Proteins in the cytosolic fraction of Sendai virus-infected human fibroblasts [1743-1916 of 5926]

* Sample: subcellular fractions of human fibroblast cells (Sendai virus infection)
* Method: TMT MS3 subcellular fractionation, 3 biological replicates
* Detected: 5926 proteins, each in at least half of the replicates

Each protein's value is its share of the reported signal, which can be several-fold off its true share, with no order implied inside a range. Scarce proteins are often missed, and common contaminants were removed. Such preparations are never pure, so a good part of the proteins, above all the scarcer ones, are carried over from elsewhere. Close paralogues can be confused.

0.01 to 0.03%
* AAGAB, Alpha- and gamma-adaptin-binding protein p34 [Q6PD74] [usual location: cytoplasm and cytosol]
* ABHD14B, Putative protein-lysine deacylase ABHD14B [Q96IU4] [usual location: cytoplasm and nucleus]
* ADPRS, ADP-ribosylhydrolase ARH3 [Q9NX46] [usual location: nucleus and cytoplasm]
* AIDA, Axin interactor, dorsalization-associated protein [Q96BJ3]
* AK6, Adenylate kinase isoenzyme 6 [Q9Y3D8] [usual location: cytoplasm and nucleus]
* AKAP8L, A-kinase anchor protein 8-like [Q9ULX6] [usual location: nucleus and pml body]
* AP3S1, AP-3 complex subunit sigma-1 [Q92572] [usual location: Golgi and cytoplasmic vesicle membrane]
* API5, Apoptosis inhibitor 5 [Q9BZZ5] [usual location: nucleus and cytoplasm]
* ARFGAP2, ADP-ribosylation factor GTPase-activating protein 2 [Q8N6H7] [usual location: cytoplasm and Golgi]
* ARL2, ADP-ribosylation factor-like protein 2 [P36404] [usual location: mitochondrion and cytoplasm]
* ARPIN, Arpin [Q7Z6K5] [usual location: cell projection and lamellipodium]
* ATG5, Autophagy protein 5 [Q9H1Y0] [usual location: cytoplasm and preautophagosomal structure membrane]
* BAG2, BAG family molecular chaperone regulator 2 [O95816]
* BCR, Breakpoint cluster region protein [P11274] [usual location: postsynaptic density and cell projection]
* BOD1L1, Biorientation of chromosomes in cell division protein 1-like 1 [Q8NFC6] [usual location: chromosome]
* CAT, Catalase [P04040] [usual location: peroxisome]
* CAVIN3, Caveolae-associated protein 3 [Q969G5] [usual location: cytoplasm and membrane]
* CCDC124, Coiled-coil domain-containing protein 124 [Q96CT7] [usual location: cytoplasm and cytoskeleton]
* CDC27, Cell division cycle protein 27 homolog [P30260] [usual location: nucleus and cytoplasm]
* CEP170B, Centrosomal protein of 170 kDa protein B [Q9Y4F5] [usual location: cytoplasm and cytoskeleton]
* CEP55, Centrosomal protein of 55 kDa [Q53EZ4] [usual location: cytoplasm and cytoskeleton]
* CHD1, Chromodomain-helicase-DNA-binding protein 1 [O14646] [usual location: nucleus and cytoplasm]
* CHMP1A, Charged multivesicular body protein 1a [Q9HD42] [usual location: cytoplasm and endosome membrane]
* CHMP5, Charged multivesicular body protein 5 [Q9NZZ3] [usual location: cytoplasm and cytosol]
* CHUK, Inhibitor of nuclear factor kappa-B kinase subunit alpha [O15111] [usual location: cytoplasm and nucleus]
* CORO7, Coronin-7 [P57737] [usual location: Golgi and cytoplasmic vesicle]
* CRYZL1, Quinone oxidoreductase-like protein 1 [O95825] [usual location: early endosome]
* CTBP2, C-terminal-binding protein 2 [P56545] [usual location: nucleus and synapse]
* DAB2IP, Disabled homolog 2-interacting protein [Q5VWQ8] [usual location: cytoplasm and cell membrane]
* DCTN3, Dynactin subunit 3 [O75935] [usual location: cytoplasm and cytoskeleton]
* DENR, Density-regulated protein [O43583] [usual location: cytoplasm]
* DHX57, Putative ATP-dependent RNA helicase DHX57 [Q6P158]
* DOCK10, Dedicator of cytokinesis protein 10 [Q96BY6] [usual location: nucleus and cytoplasm]
* DOP1B, Protein DOP1B [Q9Y3R5] [usual location: early endosome membrane and Golgi]
* DPH5, Diphthine methyl ester synthase [Q9H2P9]
* DYNLL1, Dynein light chain 1, cytoplasmic [P63167] [usual location: cytoplasm and cytoskeleton]
* DYNLL2, Dynein light chain 2, cytoplasmic [Q96FJ2] [usual location: cytoplasm and cytoskeleton]
* ECHDC1, Ethylmalonyl-CoA decarboxylase [Q9NTX5] [usual location: cytoplasm and cytosol]
* EEF2K, Eukaryotic elongation factor 2 kinase [O00418]
* ELP3, Elongator complex protein 3 [Q9H9T3] [usual location: cytoplasm and nucleus]
* EMILIN1, EMILIN-1 [Q9Y6C2] [usual location: secreted and extracellular space]
* ERRFI1, ERBB receptor feedback inhibitor 1 [Q9UJM3] [usual location: cytoplasm and cell membrane]
* FBLN1, Fibulin-1 [P23142] [usual location: secreted and extracellular space]
* FBN2, Fibrillin-2 [P35556] [usual location: secreted and extracellular space]
* FBXO22, F-box only protein 22 [Q8NEZ5] [usual location: cytoplasm and nucleus]
* FCHO2, F-BAR domain only protein 2 [Q0JRZ9] [usual location: membrane and clathrin-coated pit]
* FCHSD2, F-BAR and double SH3 domains protein 2 [O94868] [usual location: cytoplasm and cell junction]
* FDPS, Farnesyl pyrophosphate synthase [P14324] [usual location: cytoplasm]
* FTH1, Ferritin heavy chain [P02794] [usual location: cytoplasm and lysosome]
* FUBP1, Far upstream element-binding protein 1 [Q96AE4] [usual location: nucleus]
* FUBP3, Far upstream element-binding protein 3 [Q96I24] [usual location: nucleus]
* FXR1, RNA-binding protein FXR1 [P51114] [usual location: cytoplasm and cytoplasmic ribonucleoprotein granule]
* G3BP2, Ras GTPase-activating protein-binding protein 2 [Q9UN86] [usual location: cytoplasm and stress granule]
* GALM, Galactose mutarotase [Q96C23] [usual location: cytoplasm]
* GBP3, Guanylate-binding protein 3 [Q9H0R5] [usual location: cytoplasm and perinuclear region]
* GCLC, Glutamate--cysteine ligase catalytic subunit [P48506]
* GINS2, DNA replication complex GINS protein PSF2 [Q9Y248] [usual location: nucleus and chromosome]
* GNB1L, Guanine nucleotide-binding protein subunit beta-like protein 1 [Q9BYB4] [usual location: cytoplasm and nucleus]
* GNPNAT1, Glucosamine 6-phosphate N-acetyltransferase [Q96EK6] [usual location: Golgi and endosome membrane]
* GOLGA2, Golgin subfamily A member 2 [Q08379] [usual location: Golgi and endoplasmic reticulum]
* GOT2, Aspartate aminotransferase, mitochondrial [P00505] [usual location: mitochondrion and cell membrane]
* GPC1, Glypican-1 [P35052] [usual location: cell membrane and endosome]
* GTF2F2, General transcription factor IIF subunit 2 [P13984] [usual location: nucleus]
* HADHB, Trifunctional enzyme subunit beta, mitochondrial [P55084] [usual location: mitochondrion and endoplasmic reticulum]
* HCFC1, Host cell factor 1 [P51610] [usual location: cytoplasm and nucleus]
* HDAC2, Histone deacetylase 2 [Q92769] [usual location: nucleus and cytoplasm]
* HDHD2, Haloacid dehalogenase-like hydrolase domain-containing protein 2 [Q9H0R4]
* HEATR1, HEAT repeat-containing protein 1 [Q9H583] [usual location: nucleus and nucleolus]
* HEATR5B, HEAT repeat-containing protein 5B [Q9P2D3] [usual location: cytoplasm and perinuclear region]
* HIF1AN, Hypoxia-inducible factor 1-alpha inhibitor [Q9NWT6] [usual location: nucleus and cytoplasm]
* HTATSF1, 17S U2 SnRNP complex component HTATSF1 [O43719] [usual location: nucleus and chromosome]
* IRAK4, Interleukin-1 receptor-associated kinase 4 [Q9NWZ3] [usual location: cytoplasm]
* JMJD6, Bifunctional arginine demethylase and lysyl-hydroxylase JMJD6 [Q6NYC1] [usual location: nucleus and nucleoplasm]
* KCTD9, BTB/POZ domain-containing protein KCTD9 [Q7L273]
* KIAA1217, Sickle tail protein homolog [Q5T5P2] [usual location: cytoplasm and cytoskeleton]
* KIF3A, Kinesin-like protein KIF3A [Q9Y496] [usual location: cytoplasm and cytoskeleton]
* KIF3B, Kinesin-like protein KIF3B [O15066] [usual location: cytoplasm and cytoskeleton]
* LANCL1, Glutathione S-transferase LANCL1 [O43813] [usual location: cytoplasm and cell membrane]
* LARP7, La-related protein 7 [Q4G0J3] [usual location: nucleus and nucleoplasm]
* LMAN1, Protein ERGIC-53 [P49257] [usual location: endoplasmic reticulum and Golgi]
* LZTFL1, Leucine zipper transcription factor-like protein 1 [Q9NQ48] [usual location: cytoplasm]
* MAP7D3, MAP7 domain-containing protein 3 [Q8IWC1] [usual location: cytoplasm and cytoskeleton]
* METAP1, Methionine aminopeptidase 1 [P53582] [usual location: cytoplasm]
* METTL1, tRNA (guanine-N(7)-)-methyltransferase [Q9UBP6] [usual location: nucleus]
* MGLL, Monoglyceride lipase [Q99685] [usual location: cytoplasm and cytosol]
* MIOS, GATOR2 complex protein MIOS [Q9NXC5] [usual location: lysosome]
* MSTO1, Protein misato homolog 1 [Q9BUK6] [usual location: mitochondrion and cytoplasm]
* MTHFD1L, Monofunctional C1-tetrahydrofolate synthase, mitochondrial [Q6UB35] [usual location: mitochondrion]
* MTMR6, Phosphatidylinositol-3,5-bisphosphate 3-phosphatase MTMR6 [Q9Y217] [usual location: cytoplasm and endoplasmic reticulum]
* MTREX, Exosome RNA helicase MTR4 [P42285] [usual location: nucleus and nucleoplasm]
* NCK1, SH2/SH3 adapter protein NCK1 [P16333] [usual location: cytoplasm and endoplasmic reticulum]
* NCOR2, Nuclear receptor corepressor 2 [Q9Y618] [usual location: nucleus]
* NDRG3, Protein NDRG3 [Q9UGV2]
* NSMAF, Protein FAN [Q92636]
* NUBP2, Cytosolic Fe-S cluster assembly factor NUBP2 [Q9Y5Y2] [usual location: nucleus and cytoplasm]
* NUP107, Nuclear pore complex protein Nup107 [P57740] [usual location: nucleus and nuclear pore complex]
* NUP133, Nuclear pore complex protein Nup133 [Q8WUM0] [usual location: nucleus and nuclear pore complex]
* NUP54, Nucleoporin p54 [Q7Z3B4] [usual location: nucleus and nuclear pore complex]
* OAT, Ornithine aminotransferase, mitochondrial [P04181] [usual location: mitochondrion]
* OBSL1, Obscurin-like protein 1 [O75147] [usual location: cytoplasm and cytoskeleton]
* OGDH, 2-oxoglutarate dehydrogenase complex component E1 [Q02218] [usual location: mitochondrion and nucleus]
* P3H1, Prolyl 3-hydroxylase 1 [Q32P28] [usual location: endoplasmic reticulum and secreted]
* PAFAH1B3, Platelet-activating factor acetylhydrolase IB subunit alpha1 [Q15102] [usual location: cytoplasm]
* PHACTR4, Phosphatase and actin regulator 4 [Q8IZ21] [usual location: cytoplasm and cell projection]
* PIR, Pirin [O00625] [usual location: nucleus and cytoplasm]
* PITRM1, Presequence protease, mitochondrial [Q5JRX3] [usual location: mitochondrion]
* PPIH, Peptidyl-prolyl cis-trans isomerase H [O43447] [usual location: nucleus and cytoplasm]
* PPIL1, Peptidyl-prolyl cis-trans isomerase-like 1 [Q9Y3C6] [usual location: nucleus]
* PRIM1, DNA primase small subunit [P49642]
* PRIM2, DNA primase large subunit [P49643]
* PRKACA, cAMP-dependent protein kinase catalytic subunit alpha [P17612] [usual location: cytoplasm and cell membrane]
* PRRC1, Protein PRRC1 [Q96M27] [usual location: Golgi and cytoplasm]
* PRRC2B, Protein PRRC2B [Q5JSZ5]
* PSAP, Prosaposin [P07602] [usual location: lysosome and secreted]
* PSMF1, Proteasome inhibitor PI31 subunit [Q92530] [usual location: cytoplasm and endoplasmic reticulum]
* PSPH, Phosphoserine phosphatase [P78330] [usual location: cytoplasm and cytosol]
* PXDN, Peroxidasin homolog [Q92626] [usual location: secreted and extracellular space]
* RAB11FIP5, Rab11 family-interacting protein 5 [Q9BXF6] [usual location: cytoplasm and recycling endosome membrane]
* RAB14, Ras-related protein Rab-14 [P61106] [usual location: recycling endosome and early endosome membrane]
* RAF1, RAF proto-oncogene serine/threonine-protein kinase [P04049] [usual location: cytoplasm and cell membrane]
* RB1CC1, RB1-inducible coiled-coil protein 1 [Q8TDY2] [usual location: nucleus and cytoplasm]
* RBBP9, Serine hydrolase RBBP9 [O75884]
* RCN2, Reticulocalbin-2 [Q14257] [usual location: endoplasmic reticulum]
* REPS1, RalBP1-associated Eps domain-containing protein 1 [Q96D71] [usual location: membrane and clathrin-coated pit]
* RILPL1, RILP-like protein 1 [Q5EBL4] [usual location: cytoplasm and cytosol]
* RPL15, Large ribosomal subunit protein eL15 [P61313] [usual location: cytoplasm]
* RPL18A, Large ribosomal subunit protein eL20 [Q02543] [usual location: cytoplasm]
* RPL31, Large ribosomal subunit protein eL31 [P62899] [usual location: cytoplasm]
* RPL37A, Large ribosomal subunit protein eL43 [P61513] [usual location: cytoplasm]
* RPS15A, Small ribosomal subunit protein uS8 [P62244] [usual location: cytoplasm and nucleus]
* RRP12, RRP12-like protein [Q5JTH9] [usual location: nucleus and nucleolus]
* RUFY3, Protein RUFY3 [Q7L099] [usual location: cytoplasm and endomembrane system]
* RWDD1, RWD domain-containing protein 1 [Q9H446]
* SAAL1, Protein SAAL1 [Q96ER3] [usual location: nucleus]
* SAMD4A, Protein Smaug homolog 1 [Q9UPU9] [usual location: cytoplasm and cell projection]
* SBNO1, Protein strawberry notch homolog 1 [A3KN83] [usual location: nucleus]
* SETD3, Actin-histidine N-methyltransferase [Q86TU7] [usual location: cytoplasm and nucleus]
* SETD7, Histone-lysine N-methyltransferase SETD7 [Q8WTS6] [usual location: nucleus and chromosome]
* SHC1, SHC-transforming protein 1 [P29353] [usual location: cytoplasm and cell junction]
* SKIC8, Superkiller complex protein 8 [Q9GZS3] [usual location: nucleus and cytoplasm]
* SLIT2, Slit homolog 2 protein [O94813] [usual location: secreted]
* SMAP2, Stromal membrane-associated protein 2 [Q8WU79] [usual location: cytoplasm]
* SMARCA1, SWI/SNF-related matrix-associated actin-dependent regulator of chromatin subfamily A member 1 [P28370] [usual location: nucleus and chromosome]
* SNAP29, Synaptosomal-associated protein 29 [O95721] [usual location: cytoplasm and Golgi]
* SRP9, Signal recognition particle 9 kDa protein [P49458] [usual location: cytoplasm]
* SRSF1, Serine/arginine-rich splicing factor 1 [Q07955] [usual location: cytoplasm and nucleus]
* STAMBP, STAM-binding protein [O95630] [usual location: nucleus and membrane]
* STAT5A, Signal transducer and activator of transcription 5A [P42229] [usual location: cytoplasm and nucleus]
* STK4, Serine/threonine-protein kinase 4 [Q13043] [usual location: cytoplasm and nucleus]
* STRN4, Striatin-4 [Q9NRL3] [usual location: cytoplasm]
* SYNJ1, Synaptojanin-1 [O43426] [usual location: cytoplasm and perinuclear region]
* TBCC, Tubulin-specific chaperone C [Q15814] [usual location: cytoplasm]
* TBK1, Serine/threonine-protein kinase TBK1 [Q9UHD2] [usual location: cytoplasm]
* TCEAL4, Transcription elongation factor A protein-like 4 [Q96EI5] [usual location: nucleus]
* TCP11L1, T-complex protein 11-like protein 1 [Q9NUJ3]
* TLE4, Transducin-like enhancer protein 4 [Q04727] [usual location: nucleus]
* TNS2, Tensin-2 [Q63HR2] [usual location: cell junction and focal adhesion]
* TP53BP2, Apoptosis-stimulating of p53 protein 2 [Q13625] [usual location: cytoplasm and perinuclear region]
* TRIOBP, TRIO and F-actin-binding protein [Q9H2D6] [usual location: nucleus and cytoplasm]
* TRIP4, Activating signal cointegrator 1 [Q15650] [usual location: nucleus and cytoplasm]
* TRMT11, tRNA (guanine(10)-N(2))-methyltransferase TRMT11 [Q7Z4G4] [usual location: cytoplasm]
* TSC1, Hamartin [Q92574] [usual location: lysosome and cytoplasm]
* TSN, Translin [Q15631] [usual location: cytoplasm and nucleus]
* TTC27, Tetratricopeptide repeat protein 27 [Q6P3X3]
* TTL, Tubulin--tyrosine ligase [Q8NG68]
* UBE2Q1, Ubiquitin-conjugating enzyme E2 Q1 [Q7Z7E8] [usual location: nucleus and cell projection]
* UFM1, Ubiquitin-fold modifier 1 [P61960] [usual location: nucleus and cytoplasm]
* URGCP, Up-regulator of cell proliferation [Q8TCY9] [usual location: cytoplasm and nucleus]
* USP10, Ubiquitin carboxyl-terminal hydrolase 10 [Q14694] [usual location: cytoplasm and nucleus]
* VPS33A, Vacuolar protein sorting-associated protein 33A [Q96AX1] [usual location: cytoplasmic vesicle and late endosome membrane]
* VPS35L, VPS35 endosomal protein-sorting factor-like [Q7Z3J2] [usual location: membrane and endosome]
* WASF2, Actin-binding protein WASF2 [Q9Y6W5] [usual location: cytoplasm and cytoskeleton]
* WDR77, Methylosome protein WDR77 [Q9BQA1] [usual location: nucleus and cytoplasm]
* WWC2, Protein WWC2 [Q6AWC2] [usual location: cytoplasm and cytosol]